# Homo sapiens DGKG – Diacylglycerol kinase gamma [P49619]

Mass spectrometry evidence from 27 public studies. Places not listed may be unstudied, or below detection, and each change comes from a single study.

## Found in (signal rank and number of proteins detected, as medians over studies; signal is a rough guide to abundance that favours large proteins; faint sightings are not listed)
blood platelets; rank 820 of 3700 (2 studies, 660 to 960)
temporal cortex; rank 1200 of 5300 (1 study)
dentate gyrus; rank 1400 of 4900 (1 study)
NCI-H2030 cells; rank 2000 of 6200 (1 study)
platelets; rank 1500 of 3500 (4 studies, 1300 to 2100)
anterior lens capsule; rank 2400 of 5500 (1 study)
cerebellum; rank 1900 of 3300 (3 studies, 1400 to 2600)
prefrontal cortex; rank 3400 of 8500 (1 study)
white matter; rank 3100 of 6900 (1 study)
hippocampus; rank 2400 of 4200 (3 studies, 2200 to 3100)
peripheral blood mononuclear cells; rank 3200 of 6500 (2 studies, 2800 to 3500)
cerebral cortex; rank 3400 of 5500 (1 study)
brain; rank 3400 of 5100 (1 study)
CA1 region of hippocampus; rank 3600 of 5300 (1 study)
COR-L24 cells; rank 5700 of 8500 (1 study)

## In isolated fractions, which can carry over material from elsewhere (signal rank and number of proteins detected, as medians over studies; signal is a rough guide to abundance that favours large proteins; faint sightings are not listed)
angular gyrus, sarkosyl-insoluble fraction; rank 2000 of 7500 (1 study)

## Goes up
human RC-K8 lymphoma cell clones; ZNF217 knockout vs wild type: 4.8-fold (n=4)

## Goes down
human induced pluripotent stem cell-derived retinal pigment epithelium monolayers; 12 h after enzymatic dissociation vs undissociated monolayer: 2.6-fold (n=3)
human UM-Chor1 chordoma cells expressing Cas9; TBXT-inhibiting DARPin D4 vs control DARPin E3_5, both with IGFBP3 knockout: quantified only in IGFBP3 KO (n=3)